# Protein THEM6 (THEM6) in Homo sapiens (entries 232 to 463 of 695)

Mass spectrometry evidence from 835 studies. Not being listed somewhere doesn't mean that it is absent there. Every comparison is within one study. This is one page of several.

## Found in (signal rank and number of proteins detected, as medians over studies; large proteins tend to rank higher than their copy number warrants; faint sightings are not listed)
pancreatic tumor epithelium | rank 1600 of 3200 (1 study)
pelvis | rank 2100 of 5400 (1 study)
entorhinal cortex | rank 2000 of 4800 (1 study)
granulosa cells | rank 2200 of 5700 (1 study)
MKN cells | rank 1400 of 2200 (1 study)
pancreatic cancer cells | rank 2300 of 6300 (3 studies, 1600 to 2400)
BE(2)-C cells | rank 2100 of 5400 (2 studies, 1900 to 2400)
BT-549 cells | rank 2400 of 7000 (3 studies, 340 to 3700)
Jurkat cells | rank 2400 of 6500 (13 studies, middle half 1900 to 3500)
glioblastoma stem cells | rank 1600 of 2900 (2 studies, 1200 to 1900)
HL-60 cells | rank 2200 of 5500 (2 studies, 1600 to 2700)
DLD-1 cells | rank 2400 of 6600 (5 studies, 1500 to 3500)
KCNR cells | rank 2800 of 8700 (1 study)
low-grade serous ovarian carcinoma cell lines | rank 2200 of 5500 (1 study)
fibroblasts | rank 2300 of 6200 (2 studies, 2200 to 2400)
SK-N-BE(2) cells (Homo sapiens with Human alphaherpesvirus 3) | rank 2200 of 5600 (1 study)
HCT-15 cells | rank 2200 of 5400 (1 study)
cardiac endothelial cells | rank 2700 of 8400 (1 study)
brain microvascular endothelial cells | rank 2100 of 4900 (5 studies, 1900 to 3800)
LS174T cells | rank 2300 of 6000 (1 study)
HPAC cells | rank 2400 of 6100 (1 study)
heart left ventricle | rank 2200 of 5500 (3 studies, 1700 to 2600)
muscle-tendon tissue | rank 1700 of 3000 (1 study)
VL-17A cells | rank 2400 of 6100 (1 study)
AsPC-1 cells | rank 1900 of 4000 (3 studies, 1700 to 3500)
visceral adipose tissue | rank 1400 of 2300 (1 study)
soleus muscle | rank 1800 of 3600 (1 study)
HFE145 cells | rank 1500 of 2400 (1 study)
MDA-MB-435 cells | rank 1400 of 2000 (1 study)
placenta barrier model | rank 2600 of 7000 (1 study)
cultured adipocytes | rank 2400 of 6000 (1 study)
blood outgrowth endothelial cells | rank 2800 of 8300 (1 study)
vertebra bone marrow | rank 2300 of 5400 (1 study)
lymphoma cell lines | rank 2900 of 9100 (1 study)
HEK293T cells | rank 2400 of 6300 (26 studies, middle half 1700 to 3100)
myocardium | rank 1600 of 2800 (1 study)
SH-SY5Y cells | rank 2700 of 7500 (12 studies, middle half 2000 to 3400)
medulloblastoma tumor | rank 2800 of 8300 (1 study)
A549-ACE2 cells (Homo sapiens with Severe acute respiratory syndrome coronavirus 2) | rank 2400 of 6000 (2 studies)
MCF7 and T47D cells | rank 2700 of 7400 (1 study)
umbilical vein endothelial cells | rank 2400 of 5900 (3 studies, 1300 to 3000)
exocrine pancreas parenchyma | rank 1500 of 2500 (1 study)
bronchoalveolar lavage fluid | rank 2100 of 4600 (1 study)
A673 cells | rank 2400 of 5900 (2 studies, 1300 to 3400)
HAP1 cells | rank 2600 of 7100 (9 studies, middle half 2500 to 3000)
SK-MEL-239 cells | rank 2200 of 4700 (1 study)
thyroid gland | rank 2000 of 4100 (2 studies, 1300 to 2700)
MDA-MB-231-LM2 cells | rank 2400 of 5600 (1 study)
olfactory mucosa | rank 1800 of 3300 (1 study)
subcutaneous adipose tissue | rank 2000 of 3900 (3 studies, 1400 to 2400)
epithelium overlying fibroblastic foci | rank 1600 of 2500 (1 study)
colorectal tumor | rank 2500 of 6100 (3 studies, 960 to 2600)
UM-UC-3 cells | rank 2300 of 5200 (1 study)
brainstem | rank 2000 of 4000 (1 study)
SCC61 cells | rank 1800 of 3300 (1 study)
UPMD2 cells | rank 1800 of 3200 (1 study)
microglia | rank 2700 of 7200 (1 study)
amniotic fluid cells | rank 1700 of 2700 (1 study)
Panc 10.05 cells | rank 2400 of 5500 (1 study)
Mast97 cells | rank 3000 of 8700 (1 study)
Hs 578T cells | rank 2500 of 5800 (1 study)
A549 cells | rank 2700 of 6900 (21 studies, middle half 2100 to 3300)
SNU-C5 cells (Homo sapiens with Escherichia coli) | rank 3100 of 9100 (1 study)
peripheral blood AML blasts | rank 2400 of 5500 (1 study)
cortical organoids | rank 2300 of 4900 (1 study)
LN-229 cells | rank 1800 of 2900 (1 study)
bronchial epithelial cells | rank 2000 of 3700 (1 study)
A549-ACE2 cells | rank 2500 of 6000 (2 studies, 2400 to 2700)
valve interstitial cells | rank 2900 of 7600 (1 study)
EA.hy926 cells | rank 2900 of 7900 (2 studies, 2000 to 3800)
SK-MEL-28 cells | rank 2800 of 7000 (2 studies, 1900 to 3600)
SK-N-BE(2)-C cells | rank 2300 of 4700 (1 study)
coronary artery endothelial cells | rank 2300 of 4800 (1 study)
Panc-1 cells | rank 2700 of 6600 (5 studies, 1900 to 2900)
OECM-1 cells | rank 2700 of 6700 (1 study)
left ventricle | rank 2400 of 5000 (5 studies, 1600 to 3300)
T-REx-293 cells | rank 2800 of 7100 (2 studies, 2100 to 3500)
pancreatic tumor | rank 3000 of 8200 (2 studies, 2500 to 3500)
HEK293 cells | rank 2800 of 6800 (32 studies, middle half 2200 to 3400)
HGEK-16 gingival keratinocytes (Homo sapiens with Aggregatibacter actinomycetemcomitans) | rank 1900 of 3300 (1 study)
PEO1 cells | rank 2700 of 6300 (1 study)
hepatocyte-like cells | rank 1900 of 3300 (1 study)
OCI-AML3 cells | rank 1800 of 2900 (1 study)
EGI-1 cells | rank 2600 of 5800 (1 study)
prefrontal cortex | rank 3100 of 8500 (1 study)
RH36 cells | rank 2200 of 4300 (1 study)
honeycomb cyst airway | rank 2000 of 3500 (1 study)
T cells | rank 2400 of 5100 (3 studies, 2400 to 2700)
organotypic epidermis | rank 2800 of 6700 (1 study)
low-grade serous ovarian cancer cells | rank 2000 of 3400 (1 study)
MDA-MB-231 cells | rank 2400 of 5000 (26 studies, middle half 1800 to 2700)
A549-hACE2 cells (Homo sapiens with Severe acute respiratory syndrome coronavirus 2) | rank 2800 of 6700 (1 study)
ARPE-19 cells | rank 2800 of 6600 (2 studies, 2100 to 3500)
HMC3 cells | rank 3100 of 8100 (2 studies, 2400 to 3800)
SNU-C5 cells | rank 3100 of 8000 (1 study)
MIA PaCa-2 cells | rank 2700 of 6100 (7 studies, 2200 to 4300)
A549-ACE2 cells (Homo sapiens with Severe acute respiratory syndrome-related coronavirus) | rank 2600 of 5700 (1 study)
RERF-LC-KJ cells | rank 2000 of 3300 (1 study)
A549-hACE2 cells | rank 2800 of 6700 (1 study)
stratum corneum | rank 2100 of 3500 (1 study)
OV81.2 cells | rank 3000 of 7200 (1 study)
cerebellum | rank 2000 of 3300 (3 studies, 1100 to 2500)
sperm | rank 2500 of 5000 (4 studies, 2100 to 2900)
PC-3 and PC-3M cells | rank 1800 of 2600 (1 study)
hepatic progenitor cells | rank 2100 of 3400 (1 study)
RD cells | rank 3100 of 7700 (2 studies, 2600 to 3600)
glioblastoma primary cells | rank 2000 of 3200 (1 study)
Hep3B2.1-7 cells | rank 2900 of 6600 (1 study)
Ishikawa cells | rank 2600 of 5400 (2 studies, 2300 to 2900)
HT-1080 cells | rank 3200 of 8200 (3 studies, 2800 to 4800)
MUTZ-3 cells | rank 2300 of 4200 (1 study)
vertebra | rank 2700 of 5700 (1 study)
endothelial colony forming cells | rank 3300 of 8300 (1 study)
MEL202 R625G-DEG cells | rank 3200 of 7900 (1 study)
CHLA-266 cells | rank 1900 of 2700 (1 study)
HK-2 cells | rank 2500 of 4600 (2 studies, 2000 to 3000)
H460 cells | rank 3000 of 6500 (1 study)
H4 neuroglioma cells | rank 2200 of 3500 (1 study)
peripheral blood leukocytes | rank 2300 of 4100 (1 study)
chronic lymphocytic leukemia cells | rank 2300 of 4000 (2 studies, 2200 to 2500)
cerebral cortex | rank 2700 of 5500 (2 studies, 1700 to 3800)
tumor | rank 2900 of 6200 (1 study)
QH cells | rank 2200 of 3500 (1 study)
substantia nigra | rank 2600 of 5000 (2 studies, 1800 to 3500)
NBL-S cells | rank 2300 of 3900 (1 study)
U-87 MG cells | rank 3300 of 7900 (2 studies, 2700 to 4000)
Huh7 cells | rank 3200 of 7400 (4 studies, 2200 to 4000)
articular chondrocytes | rank 3200 of 7200 (1 study)
dermal lymphatic endothelial cells | rank 2600 of 4600 (1 study)
C-28/I2 cells | rank 2300 of 3800 (1 study)
HEK293A cells | rank 2500 of 4400 (1 study)
patient-derived glioblastoma cells | rank 2400 of 4100 (1 study)
GAMG cells | rank 3200 of 7000 (2 studies, 2400 to 3900)
JSQ-3 cells | rank 2200 of 3300 (1 study)
SW480 and SW620 cells | rank 2300 of 3700 (1 study)
MD55A3 cells | rank 3300 of 7700 (1 study)
PNT1A cells | rank 2800 of 5300 (1 study)
HGEK-16 gingival keratinocytes (Homo sapiens with Aggregatibacter aphrophilus) | rank 2200 of 3300 (1 study)
SaOS-2 cells | rank 2800 of 5400 (2 studies, 2200 to 3400)
premotor cortex | rank 2300 of 3700 (1 study)
monocyte-derived macrophages | rank 2900 of 5800 (3 studies, 2800 to 3300)
U1 cells (Homo sapiens with Human immunodeficiency virus 1) | rank 3100 of 6400 (1 study)
colon | rank 2500 of 4400 (3 studies, 2300 to 3000)
cardiac organoids | rank 2200 of 3400 (1 study)
pancreatic cancer cell lines | rank 2300 of 3500 (1 study)
THP-1 macrophages | rank 2900 of 5500 (2 studies, 2700 to 3000)
SK-OV-3 cells | rank 2700 of 4900 (1 study)
iPSC-derived microglia | rank 3100 of 6500 (3 studies, 1900 to 3800)
iPSC-derived cardiomyocytes | rank 3100 of 6500 (3 studies, 2700 to 4000)
urinary bladder | rank 2600 of 4600 (1 study)
paraganglioma | rank 2300 of 3500 (1 study)
SW1990 cells | rank 3300 of 7000 (1 study)
MFM223 and MDA-MB-231 cells | rank 3300 of 6900 (1 study)
U-937 cells | rank 3100 of 6100 (4 studies, 2800 to 3300)
occipital cortex | rank 2400 of 3800 (1 study)
Kasumi-1 cells | rank 2800 of 5200 (2 studies, 2700 to 3000)
HEL cells | rank 2900 of 5500 (1 study)
K562 cells | rank 3300 of 6900 (10 studies, middle half 2900 to 4200)
LS1034 cells | rank 3500 of 7900 (1 study)
right atrial appendage | rank 2500 of 3900 (1 study)
white matter | rank 2900 of 5200 (2 studies, 2000 to 3700)
pancreatic duct-like organoids | rank 2600 of 4200 (1 study)
HCT116 cells | rank 3300 of 6700 (15 studies, middle half 2900 to 3800)
A431/CCKBR cells | rank 2400 of 3500 (1 study)
PL-21 cells | rank 3000 of 5700 (1 study)
temporal lobe | rank 2500 of 3800 (1 study)
SUM159PT cells | rank 3000 of 5600 (4 studies, 1900 to 3500)
MEG-01 cells | rank 3400 of 7300 (2 studies, 3200 to 3700)
WM239A cells | rank 3400 of 7200 (1 study)
colon mucosa | rank 2500 of 3700 (2 studies, 2200 to 2700)
GSC456 glioblastoma stem cells | rank 3400 of 7000 (1 study)
lung tumor | rank 3100 of 5700 (4 studies, 2300 to 3400)
pelvis bone marrow | rank 3000 of 5500 (1 study)
parietal cortex | rank 2500 of 3700 (1 study)
A549 cells (Homo sapiens with Simian adenovirus Y25 with Severe acute respiratory syndrome coronavirus 2) | rank 3300 of 6400 (1 study)
Ramos cells | rank 3300 of 6600 (3 studies, 2800 to 4500)
synovial membrane | rank 3400 of 7000 (1 study)
MM1 cells | rank 3200 of 5900 (1 study)
astrocytes | rank 2900 of 4800 (2 studies, 2600 to 3100)
kidney organoids | rank 2700 of 4200 (1 study)
PLB-985 cells | rank 3200 of 5900 (1 study)
peripheral blood leukemia cells | rank 3100 of 5600 (2 studies, 2500 to 3700)
TEX cells | rank 3400 of 6800 (1 study)
A375 cells | rank 3200 of 5900 (8 studies, middle half 2800 to 4000)
ML-2 cells | rank 3200 of 5800 (1 study)
blood neutrophils | rank 2800 of 4300 (3 studies, 1800 to 3300)
CD34+ bone marrow cells | rank 2700 of 4100 (1 study)
MelJuSo cells | rank 3000 of 5000 (2 studies, 2000 to 4000)
medulloblastoma | rank 3700 of 7700 (2 studies, 2800 to 4700)
high-grade glioma | rank 2900 of 4600 (1 study)
NCI-H1568 cells | rank 3600 of 7200 (1 study)
AML cells | rank 3300 of 6000 (3 studies, 2600 to 4300)
pericytes | rank 3400 of 6500 (1 study)
astrocytes (Homo sapiens with Human immunodeficiency virus 1 with Severe acute respiratory syndrome coronavirus 2) | rank 3200 of 5600 (1 study)
iPSC-derived neurons | rank 3600 of 6900 (3 studies, 2800 to 4400)
OCI-Ly1 cells | rank 3800 of 7900 (1 study)
astrocytes (Homo sapiens with Severe acute respiratory syndrome coronavirus 2) | rank 3200 of 5600 (1 study)
IMR-90 cells | rank 3800 of 7500 (1 study)
A-498 cells | rank 3700 of 7400 (1 study)
HBEC3-KT cells | rank 3000 of 4600 (1 study)
induced neurons | rank 3800 of 7600 (3 studies, 3200 to 4200)
iPSC-derived midbrain dopaminergic neurons | rank 3600 of 6800 (2 studies, 2900 to 4300)
HFF-1 cells | rank 3200 of 5400 (3 studies, 2700 to 3900)
peripheral blood mononuclear cells | rank 3400 of 5900 (2 studies, 3000 to 3700)
Huh7 cells (Homo sapiens with Severe acute respiratory syndrome coronavirus 2) | rank 3800 of 7600 (1 study)
ovarian carcinoma | rank 2900 of 4400 (1 study)
frontal cortex | rank 3300 of 5500 (2 studies, 2400 to 4200)
naive T cells | rank 3300 of 5400 (1 study)
kidney tubular epithelial cells | rank 4300 of 9200 (1 study)
Flp-In T-REx 293 cells | rank 4100 of 8300 (1 study)
U2OS cells | rank 4200 of 8700 (3 studies, 4000 to 4300)
hippocampal graft (Homo sapiens with Mus musculus) | rank 3900 of 7600 (1 study)
1321N1 cells | rank 4600 of 11000 (1 study)
GP2d cells | rank 3500 of 6200 (1 study)
THP-1 cells | rank 3500 of 6200 (2 studies, 2800 to 4200)
SIG-M5 cells | rank 3500 of 5800 (1 study)
retinal pigment epithelium | rank 3800 of 7100 (1 study)
KBM-7 cells | rank 4000 of 7500 (1 study)
right atrium | rank 3400 of 5300 (1 study)
lung microvascular endothelial cells | rank 3100 of 4600 (1 study)
MOLT-4 cells | rank 3500 of 5600 (2 studies, 2900 to 4100)
SKM-1 cells | rank 3600 of 6000 (1 study)
iPSC-derived neuronal cells | rank 4100 of 7600 (1 study)
OCI-AML2 cells | rank 3600 of 6100 (1 study)
left atrium | rank 3400 of 5300 (1 study)
cerebral organoids | rank 3800 of 6600 (2 studies, 3200 to 4400)
OPM-2 cells | rank 4300 of 8100 (1 study)
cancer cell lines | rank 3900 of 6900 (2 studies)
SCaBER cells | rank 3500 of 5400 (1 study)
KMS-34 cells | rank 3300 of 4700 (1 study)
bone marrow plasma cells | rank 3700 of 5900 (1 study)
iPSC-derived astrocytes | rank 3900 of 6800 (3 studies, 3600 to 4400)